## P2Y purinoceptor 13 (P2RY13), Homo sapiens

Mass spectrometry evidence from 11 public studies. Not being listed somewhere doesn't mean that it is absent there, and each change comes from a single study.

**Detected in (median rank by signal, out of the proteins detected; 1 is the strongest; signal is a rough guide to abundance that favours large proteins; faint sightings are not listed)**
sputum [no. 1200 of 2600 (1 study)]
neutrophils [no. 1800 of 3900 (2 studies, 1700 to 1800)]
blood neutrophils [no. 2000 of 3900 (6 studies, 810 to 3000)]
T-REx-293 cells [no. 3600 of 8900 (1 study)]
iPSC-derived microglia [no. 3900 of 6500 (1 study)]

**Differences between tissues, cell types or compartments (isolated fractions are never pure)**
low-density vs normal-density neutrophils, both from G-CSF-treated donors [Homo sapiens]: 3.1-fold lower (n=6)